# Isoaspartyl peptidase/L-asparaginase (ASRGL1) in Equus caballus

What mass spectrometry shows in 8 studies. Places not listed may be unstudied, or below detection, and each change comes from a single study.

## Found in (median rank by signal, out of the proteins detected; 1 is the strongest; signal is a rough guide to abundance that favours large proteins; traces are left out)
• sperm  #54 of 190 (2 studies, 51 to 57)
• left atrium  #760 of 3100 (3 studies, 610 to 2000)
• myofibroblasts  #1100 of 3200 (1 study)
• right atrium  #1400 of 3900 (2 studies, 780 to 2000)
• left ventricle  #1300 of 3600 (2 studies, 620 to 2100)
• superficial digital flexor tendon  #1600 of 4600 (1 study)
• deep digital flexor tendon  #1500 of 3900 (1 study)
• articular cartilage  #1400 of 3000 (1 study)
• common digital extensor tendon  #1600 of 3800 (1 study)
• right ventricle  #2100 of 4600 (1 study)